== Proteins in conditioned medium from unprimed human Wharton's jelly mesenchymal stem cells ==

Mesenchymal stem cells were grown from the Wharton's jelly of the human umbilical cord and serum-starved overnight in low-glucose medium with 1% fetal bovine serum. Their conditioned medium was then collected, filtered and concentrated. These are the unprimed cells: they did not receive the inflammatory cocktail of IL-1β, TNF-α and IL-17 that the study gives primed cells to push them toward a more immunosuppressive secretory state.

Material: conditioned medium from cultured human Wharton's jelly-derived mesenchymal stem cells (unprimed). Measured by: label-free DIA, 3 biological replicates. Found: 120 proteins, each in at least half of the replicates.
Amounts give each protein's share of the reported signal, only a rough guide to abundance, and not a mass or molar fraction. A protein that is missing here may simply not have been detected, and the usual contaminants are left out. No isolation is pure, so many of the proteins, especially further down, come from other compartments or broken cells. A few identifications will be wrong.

rank	gene	protein id	abundance (ppm)	seen in
1	SPARC	P09486	74000	3/3
2	COL1A1	P02452	67000	3/3
3	C3	P01024	45000	3/3
4	FN1	P02751	43000	3/3
5	PTX3	P26022	43000	3/3
6	COL1A2	A0A384MDU2	43000	3/3
7	PKM	P14618	42000	3/3
8	ACTBL2	Q562R1	37000	3/3
9	ACTB/ACTG1	P60709	36000	3/3
10	TIMP1	Q5H9A7	19000	3/3
11	IGFBP7	Q16270	15000	3/3
12	VIM	P08670	14000	3/3
13	DCN	P07585	12000	3/3
14	CALM1/CALM2/CALM3	P0DP23	10000	3/3
15	COL6A1	P12109	10000	3/3
16	BGN	P21810	9500	3/3
17	MMP2	P08253	8700	3/3
18	THBS1	P07996	8600	3/3
19	SERPINE1	P05121	8500	3/3
20	TGFBI	Q15582	8400	3/3
21	LGALS3BP	Q08380	7500	3/3
22	LGALS1	P09382	7500	3/3
23	COL3A1	P02461	6400	3/3
24	QSOX1	O00391	6200	3/3
25	CLU	P10909	6200	3/3
26	CFL1	P23528	6000	3/3
27	FBLN1	P23142	6000	3/3
28	FSTL1	Q12841	5600	3/3
29	CP	P00450	5600	3/3
30	COL12A1	Q99715	5500	3/3
31	PCOLCE	Q15113	5400	3/3
32	COL6A2	P12110	5400	3/3
33	SPON2	Q9BUD6	5400	3/3
34	TIMP2	P16035	4000	3/3
35	HSP90AA1	P07900	3800	3/3
36	SERPINF1	P36955	3700	3/3
37	ACT	Q562M5	3600	3/3
38	TPM4	P67936	3400	3/3
39	ENO1	P06733	3200	3/3
40	TPI1	P60174	2900	3/3
41	HSPA8	P11142	2800	3/3
42	DKK3	Q9UBP4	2700	3/3
43	LUM	P51884	2500	3/3
44	ALDOA	P04075	2500	3/3
45	YWHAZ	P63104	2500	3/3
46	VCAN	P13611	2500	3/3
47	SPOCK1	Q08629	2400	3/3
48	FBN1	P35555	2400	3/3
49	SH3BGRL3	Q9H299	2300	3/3
50	EFEMP1	Q12805	2300	3/3
51	LMNA	P02545	2300	3/3
52	ANXA2	P07355	2300	3/3
53	UBB/UBC/RPS27A/…	P0CG47	2200	3/3
54	COL5A1	P20908	2100	3/3
55	PPIA	P62937	2100	3/3
56	C4A	P0C0L4	2100	2/3
57	HSPG2	P98160	2000	3/3
58	PDIA3	P30101	1900	3/3
59	CALU	O43852	1800	3/3
60	LOXL2	Q9Y4K0	1700	3/3
61	COL6A3	P12111	1700	3/3
62	THBS2	P35442	1700	3/3
63	LDHA	P00338	1600	3/3
64	EEF2	P13639	1600	2/3
65	APP	P05067	1500	3/3
66	COL4A2	P08572	1400	3/3
67	IL6	P05231	1400	2/3
68	VASN	Q6EMK4	1400	3/3
69	FLNA	P21333	1400	3/3
70	GAPDH	P04406	1300	3/3
71	TUBA1B/TUBA1C	P68363	1300	3/3
72	GSN	P06396	1300	3/3
73	SERPINE2	P07093	1200	2/3
74	H4C1	P62805	1200	3/3
75	POSTN	Q15063	1100	3/3
76	NUCB1	Q02818	1000	3/3
77	C1S	P09871	920	2/3
78	CPA4	Q9UI42	920	3/3
79	YWHAQ	P27348	890	3/3
80	NME1/NME2	P15531	870	2/3
81	MSN	P26038	840	3/3
82	MFGE8	Q08431	830	3/3
83	ANXA5	P08758	800	3/3
84	CLSTN1	O94985	790	3/3
85	CCDC80	Q76M96	780	3/3
86	MMP1	P03956	750	3/3
87	NID2	Q14112	730	3/3
88	VCL	P18206	710	3/3
89	C1R	A0A3B3ISR2	690	3/3
90	OLFML3	Q9NRN5	670	3/3
91	CLEC11A	Q9Y240	660	3/3
92	MYL6	P60660	640	3/3
93	TKT	P29401	600	3/3
94	HSP90B1	P14625	600	3/3
95	COL5A2	P05997	570	3/3
96	TPM3	P06753	570	3/3
97	AGRN	O00468	560	3/3
98	UCHL1	P09936	550	2/3
99	YWHAE	P62258	540	2/3
100	PLOD2	O00469	480	3/3
101	MARCKS	P29966	440	2/3
102	NID1	P14543	400	3/3
103	PLAT	P00750	390	3/3
104	MYH9	P35579	360	3/3
105	P4HB	P07237	290	3/3
106	MDH2	P40926	280	3/3
107	SERPINH1	P50454	230	3/3
108	PXDN	Q92626	210	3/3
109	IGL@	Q5FWF9	210	3/3
110	GDI2	P50395	210	3/3
111	FBLN5	Q9UBX5	200	2/3
112	ACTN1	P12814	200	3/3
113	LTBP2	Q14767	190	2/3
114	AEBP1	Q8IUX7	190	2/3
115	PGK1	P00558	180	2/3
116	THBS4	P35443	160	3/3
117	HAPLN1	P10915	160	3/3
118	TUBB/TUBB4B	P07437	140	2/3
119	ANXA6	P08133	120	2/3
120	CLEC3B	P05452	35	2/3

Secreted matrix and matricellular proteins dominate, including SPARC, type I, III, VI and XII collagens, fibronectin, decorin, biglycan and TGFBI, together with PTX3, TIMP1, IGFBP7 and MMP2, as expected for fibroblast-like stromal cells. Glycolytic enzymes, actins and chaperones also appear, probably from cells that lysed during culture. Because the medium contained fetal bovine serum, some plasma-type proteins such as complement C3 and ceruloplasmin may partly come from bovine serum and match their human counterparts.